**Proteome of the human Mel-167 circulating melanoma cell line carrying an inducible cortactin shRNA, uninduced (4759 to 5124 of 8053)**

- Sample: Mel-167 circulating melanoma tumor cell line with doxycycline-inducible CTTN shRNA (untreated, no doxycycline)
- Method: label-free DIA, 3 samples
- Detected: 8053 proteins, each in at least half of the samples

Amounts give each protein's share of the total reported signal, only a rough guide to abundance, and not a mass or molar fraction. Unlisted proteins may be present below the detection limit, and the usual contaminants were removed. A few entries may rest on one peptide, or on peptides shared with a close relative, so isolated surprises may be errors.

| Gene name | Amount (ppm) | Found in |
| --- | --- | --- |
| ARFGEF1 | 20 | 3/3 |
| ROBO1 | 20 | 3/3 |
| KLHDC3 | 20 | 3/3 |
| USP40 | 20 | 3/3 |
| ELMOD2 | 20 | 3/3 |
| OXSM | 20 | 3/3 |
| SOX10 | 20 | 3/3 |
| DUS2 | 20 | 3/3 |
| HYCC1 | 20 | 3/3 |
| VPS53 | 20 | 3/3 |
| PSMB7 | 20 | 3/3 |
| APH1A | 20 | 3/3 |
| AP3S1 | 20 | 3/3 |
| ZNF362/ZNF384 | 20 | 3/3 |
| BRMS1 | 20 | 3/3 |
| TMPPE | 20 | 3/3 |
| ANO6 | 20 | 3/3 |
| GNA13 | 20 | 3/3 |
| SYNJ1 | 20 | 3/3 |
| RCOR3 | 20 | 3/3 |
| TGFBR1 | 20 | 3/3 |
| SMG9 | 20 | 3/3 |
| KIFBP | 20 | 3/3 |
| MTFR1 | 20 | 3/3 |
| GAR1 | 20 | 3/3 |
| WTAP | 20 | 3/3 |
| MRPL50 | 20 | 3/3 |
| L2HGDH | 20 | 3/3 |
| UBR1 | 20 | 3/3 |
| MEAK7 | 20 | 3/3 |
| CEP170B | 20 | 3/3 |
| PHPT1 | 20 | 3/3 |
| MRTFB | 20 | 3/3 |
| EMC10 | 20 | 3/3 |
| TOLLIP | 20 | 3/3 |
| N4BP1 | 20 | 3/3 |
| ING3 | 20 | 3/3 |
| B9D2 | 20 | 3/3 |
| CSNK1G1/CSNK1G3 | 20 | 3/3 |
| GM2A | 20 | 3/3 |
| ATR | 20 | 3/3 |
| NFXL1 | 20 | 3/3 |
| INPP5B | 20 | 3/3 |
| MAP3K11 | 20 | 3/3 |
| GPR180 | 20 | 3/3 |
| CPNE8 | 20 | 3/3 |
| NAF1 | 20 | 3/3 |
| BABAM2 | 20 | 3/3 |
| CNOT8 | 20 | 3/3 |
| NAA80 | 20 | 3/3 |
| ATP5PF | 20 | 3/3 |
| UQCC1 | 20 | 3/3 |
| CACNA2D1 | 20 | 3/3 |
| RRAS2 | 20 | 3/3 |
| AMOT/AMOTL1 | 20 | 3/3 |
| CARNMT1 | 20 | 3/3 |
| VARS2 | 20 | 3/3 |
| PLA2G15 | 20 | 3/3 |
| AKAP13 | 20 | 3/3 |
| THADA | 20 | 3/3 |
| PIGN | 20 | 3/3 |
| OTUD5 | 20 | 3/3 |
| TCAF2 | 20 | 3/3 |
| ADARB1 | 20 | 3/3 |
| NEK9 | 20 | 3/3 |
| TOP3A | 20 | 3/3 |
| SSNA1 | 20 | 3/3 |
| PNISR | 20 | 3/3 |
| CDK7 | 20 | 3/3 |
| ARMH3 | 20 | 3/3 |
| TDRKH | 20 | 3/3 |
| AKAP11 | 20 | 3/3 |
| NUDT8 | 20 | 3/3 |
| CEP350 | 20 | 3/3 |
| ARFGAP3 | 20 | 3/3 |
| RB1CC1 | 20 | 3/3 |
| MAGED1 | 20 | 3/3 |
| C7orf25 | 20 | 3/3 |
| LRP2 | 19 | 3/3 |
| SH3BP5L | 19 | 3/3 |
| EIF4ENIF1 | 19 | 3/3 |
| C1QBP | 19 | 3/3 |
| BTBD9 | 19 | 3/3 |
| DCUN1D4 | 19 | 3/3 |
| ACSBG1 | 19 | 3/3 |
| CHD7 | 19 | 3/3 |
| MPLKIP | 19 | 3/3 |
| MRPL35 | 19 | 3/3 |
| DHX33 | 19 | 3/3 |
| SCOC | 19 | 2/3 |
| RASA2 | 19 | 3/3 |
| DYNC2I2 | 19 | 3/3 |
| SPC24 | 19 | 3/3 |
| KCTD3 | 19 | 3/3 |
| UGT8 | 19 | 3/3 |
| NCOA7 | 19 | 3/3 |
| NAA35 | 19 | 3/3 |
| COL6A1 | 19 | 3/3 |
| SETD2 | 19 | 3/3 |
| DENND1B/DENND1C | 19 | 3/3 |
| FZD6 | 19 | 3/3 |
| LNPEP | 19 | 3/3 |
| NUP43 | 19 | 3/3 |
| IFT172 | 19 | 3/3 |
| TIMM17A | 19 | 3/3 |
| PDCD2 | 19 | 3/3 |
| SLC29A2 | 19 | 3/3 |
| RFK | 19 | 3/3 |
| GALNS | 19 | 3/3 |
| FCHO2 | 19 | 3/3 |
| NR2F6 | 19 | 3/3 |
| SCAP | 19 | 3/3 |
| PRPF40B | 19 | 3/3 |
| DCXR | 19 | 3/3 |
| WDR83 | 19 | 3/3 |
| DDX28 | 19 | 3/3 |
| BAAT | 19 | 2/3 |
| CDCA7L | 19 | 3/3 |
| RAB3A | 19 | 3/3 |
| DOCK1 | 19 | 3/3 |
| PARP10 | 19 | 3/3 |
| MEN1 | 19 | 3/3 |
| SMG8 | 19 | 3/3 |
| AFAP1 | 19 | 3/3 |
| C2CD5 | 19 | 3/3 |
| PRIM1 | 19 | 3/3 |
| SPICE1 | 19 | 3/3 |
| RNF214 | 19 | 3/3 |
| F11R | 19 | 3/3 |
| TRMT11 | 19 | 3/3 |
| CHSY1 | 19 | 3/3 |
| EXTL2 | 19 | 3/3 |
| CHPT1 | 19 | 3/3 |
| RAPGEF6 | 19 | 3/3 |
| LGI3 | 19 | 3/3 |
| EIF2AK3 | 19 | 3/3 |
| SKP2 | 19 | 3/3 |
| TBC1D1 | 19 | 3/3 |
| TMEM147 | 19 | 2/3 |
| RRN3 | 19 | 3/3 |
| ZWINT | 19 | 3/3 |
| PRKCE | 19 | 3/3 |
| BAD | 19 | 3/3 |
| CDKN2AIPNL | 19 | 3/3 |
| COLGALT2 | 19 | 3/3 |
| MGAT5 | 19 | 3/3 |
| SIRT1 | 19 | 3/3 |
| LOXL3 | 19 | 3/3 |
| VPS35L | 19 | 3/3 |
| DOCK9 | 19 | 3/3 |
| PNPLA4 | 19 | 3/3 |
| BAIAP2 | 19 | 3/3 |
| TRNAU1AP | 19 | 3/3 |
| IGFBP2 | 19 | 3/3 |
| BNIP3 | 19 | 3/3 |
| ZNFX1 | 19 | 3/3 |
| TAF6 | 19 | 3/3 |
| ANK2 | 19 | 3/3 |
| ARHGAP17 | 19 | 3/3 |
| APOBEC3C | 19 | 3/3 |
| UNC119 | 19 | 3/3 |
| HIRA | 19 | 3/3 |
| ADGRL2 | 19 | 3/3 |
| PLBD2 | 19 | 3/3 |
| SELENOS | 19 | 3/3 |
| TUT1 | 19 | 3/3 |
| ALDH1A1 | 19 | 3/3 |
| GALNT12 | 19 | 3/3 |
| TMEM205 | 19 | 3/3 |
| RASA1 | 19 | 3/3 |
| KDELR2 | 19 | 3/3 |
| SPG7 | 18 | 3/3 |
| FAM120B | 18 | 3/3 |
| CPTP | 18 | 3/3 |
| ARHGAP31 | 18 | 3/3 |
| FBXO44 | 18 | 3/3 |
| CIC | 18 | 3/3 |
| RAD18 | 18 | 3/3 |
| CEP55 | 18 | 3/3 |
| ADD2 | 18 | 3/3 |
| PDLIM2 | 18 | 3/3 |
| WDR82 | 18 | 3/3 |
| CNOT11 | 18 | 3/3 |
| PIK3R2 | 18 | 3/3 |
| TMEM243 | 18 | 3/3 |
| GNPTAB | 18 | 3/3 |
| EDNRB | 18 | 3/3 |
| RBM7 | 18 | 3/3 |
| COQ9 | 18 | 3/3 |
| TBC1D24 | 18 | 3/3 |
| HABP4 | 18 | 3/3 |
| HPS5 | 18 | 3/3 |
| ITM2B | 18 | 3/3 |
| PAN2 | 18 | 3/3 |
| MDP1 | 18 | 3/3 |
| DAGLB | 18 | 3/3 |
| NOP53 | 18 | 3/3 |
| RABAC1 | 18 | 3/3 |
| TRMT112 | 18 | 3/3 |
| TRAPPC12 | 18 | 3/3 |
| SPPL2B | 18 | 3/3 |
| EXOSC3 | 18 | 3/3 |
| TMEM9 | 18 | 3/3 |
| EXOSC7 | 18 | 3/3 |
| RRP8 | 18 | 3/3 |
| DENND4C | 18 | 3/3 |
| CALCOCO1 | 18 | 3/3 |
| CBLB | 18 | 3/3 |
| GPC6 | 18 | 2/3 |
| CENPC | 18 | 3/3 |
| BAZ1A | 18 | 3/3 |
| AIFM2 | 18 | 3/3 |
| HJURP | 18 | 3/3 |
| VPS13D | 18 | 3/3 |
| ZNF672 | 18 | 3/3 |
| ERG28 | 18 | 3/3 |
| TBC1D2B | 18 | 3/3 |
| GSTZ1 | 18 | 3/3 |
| CMTM4 | 18 | 3/3 |
| PEX13 | 18 | 3/3 |
| PHF10 | 18 | 3/3 |
| TMEM63A | 18 | 3/3 |
| ZNF654 | 18 | 3/3 |
| MGAT4B | 18 | 3/3 |
| CDC42EP3 | 18 | 3/3 |
| NUB1 | 18 | 3/3 |
| CHD6 | 18 | 3/3 |
| RASAL2 | 18 | 3/3 |
| GLMN | 18 | 3/3 |
| JMJD8 | 18 | 3/3 |
| ZMYM2 | 18 | 3/3 |
| FBXL20 | 18 | 3/3 |
| LIN54 | 18 | 3/3 |
| GRPEL2 | 18 | 3/3 |
| DNAJC21 | 18 | 3/3 |
| TKFC | 18 | 3/3 |
| AKAP10 | 18 | 3/3 |
| MMTAG2 | 18 | 3/3 |
| CDK10 | 18 | 3/3 |
| CDC34 | 18 | 3/3 |
| CCPG1 | 18 | 3/3 |
| SGSH | 18 | 3/3 |
| POMP | 18 | 3/3 |
| TADA3 | 18 | 3/3 |
| HOMER3 | 18 | 3/3 |
| RNASEL | 18 | 3/3 |
| SLC35G2 | 18 | 3/3 |
| DROSHA | 18 | 3/3 |
| TMCO4 | 18 | 3/3 |
| REPS2/REPS1 | 18 | 3/3 |
| ATAT1 | 18 | 3/3 |
| TECPR1 | 18 | 3/3 |
| TARBP2 | 18 | 3/3 |
| TAF1C | 18 | 3/3 |
| SIKE1 | 18 | 3/3 |
| CAMKK2 | 18 | 3/3 |
| PDXP | 18 | 3/3 |
| ADO | 18 | 3/3 |
| UBE2Q1 | 18 | 3/3 |
| SPRY2 | 18 | 3/3 |
| BTBD1 | 18 | 3/3 |
| HAUS8 | 18 | 3/3 |
| PIGO | 18 | 3/3 |
| CAMSAP1 | 18 | 3/3 |
| MT-CYB | 18 | 3/3 |
| VLDLR | 18 | 3/3 |
| MAP2K7 | 18 | 3/3 |
| DOT1L | 18 | 3/3 |
| MAP2K5 | 18 | 3/3 |
| ROBO2/ROBO1 | 18 | 3/3 |
| SMAP | 18 | 3/3 |
| RABIF | 18 | 3/3 |
| FLYWCH1 | 18 | 3/3 |
| TSSC4 | 18 | 3/3 |
| GAS6 | 18 | 3/3 |
| SLC35B4 | 18 | 3/3 |
| PARP14 | 18 | 3/3 |
| CCDC88A | 18 | 3/3 |
| GABPB1 | 18 | 3/3 |
| PGGT1B | 18 | 3/3 |
| TNFAIP2 | 18 | 3/3 |
| RAB34 | 18 | 3/3 |
| SIN3B | 18 | 3/3 |
| NUS1 | 18 | 3/3 |
| NDC1 | 18 | 3/3 |
| NFS1 | 18 | 3/3 |
| RALGAPB | 18 | 3/3 |
| TGS1 | 18 | 3/3 |
| PGM3 | 18 | 3/3 |
| ZCCHC3 | 18 | 3/3 |
| GPCPD1 | 18 | 3/3 |
| SHOC2 | 18 | 3/3 |
| MBLAC2 | 18 | 3/3 |
| ZNF646 | 18 | 3/3 |
| HPS6 | 18 | 3/3 |
| ACTR6 | 18 | 3/3 |
| RADX | 18 | 3/3 |
| MED13L | 18 | 3/3 |
| SAMHD1 | 18 | 3/3 |
| CENPU | 17 | 3/3 |
| SNX11 | 17 | 3/3 |
| SRGAP1 | 17 | 3/3 |
| PRORP | 17 | 3/3 |
| LYSMD2 | 17 | 3/3 |
| CROT | 17 | 3/3 |
| CDR2 | 17 | 3/3 |
| CHMP2A | 17 | 3/3 |
| CD151 | 17 | 3/3 |
| MRPL34 | 17 | 3/3 |
| NSMCE3 | 17 | 3/3 |
| KPNA4 | 17 | 3/3 |
| SHKBP1 | 17 | 3/3 |
| MPDZ | 17 | 3/3 |
| LSM14B | 17 | 3/3 |
| PEDS1 | 17 | 3/3 |
| SLC17A5 | 17 | 3/3 |
| MEGF8 | 17 | 3/3 |
| SLC25A40 | 17 | 3/3 |
| HAUS5 | 17 | 3/3 |
| NFX1 | 17 | 3/3 |
| FLCN | 17 | 3/3 |
| ACP6 | 17 | 3/3 |
| ZMAT3 | 17 | 3/3 |
| NRBP2 | 17 | 3/3 |
| LRSAM1 | 17 | 3/3 |
| TRABD | 17 | 3/3 |
| HERPUD1 | 17 | 3/3 |
| PTPRF | 17 | 3/3 |
| NTAN1 | 17 | 3/3 |
| WDR7 | 17 | 3/3 |
| CNN2 | 17 | 3/3 |
| BOLA1 | 17 | 3/3 |
| WDSUB1 | 17 | 3/3 |
| TRIO | 17 | 3/3 |
| PEX16 | 17 | 3/3 |
| DNAAF10 | 17 | 3/3 |
| PLXNC1 | 17 | 3/3 |
| ADAMTS1 | 17 | 3/3 |
| FOXK2 | 17 | 3/3 |
| LRRC8D | 17 | 3/3 |
| KIFAP3 | 17 | 3/3 |
| PHF2 | 17 | 3/3 |
| SLC25A25 | 17 | 3/3 |
| PMM1 | 17 | 3/3 |
| PHYHIP | 17 | 3/3 |
| LRIG3 | 17 | 3/3 |
| PPP1R12C | 17 | 3/3 |
| RELL1 | 17 | 3/3 |
| LRRC41 | 17 | 3/3 |
| FNBP1 | 17 | 3/3 |
| ABR | 17 | 3/3 |
| MYBL2 | 17 | 3/3 |
| RNASEH2C | 17 | 3/3 |
| FARS2 | 17 | 3/3 |
| CADPS2/CADPS | 17 | 3/3 |
| MAPKAP1 | 17 | 3/3 |
| CBL | 17 | 3/3 |
| RBFA | 17 | 3/3 |
| PIKFYVE | 17 | 3/3 |
| UNK | 17 | 3/3 |
| NMT2 | 17 | 3/3 |
| RAB3B/RAB3C | 17 | 2/3 |
| NDUFB9 | 17 | 3/3 |
| NFKBIB | 17 | 3/3 |
| CHTF18 | 17 | 3/3 |
| RTN4IP1 | 17 | 3/3 |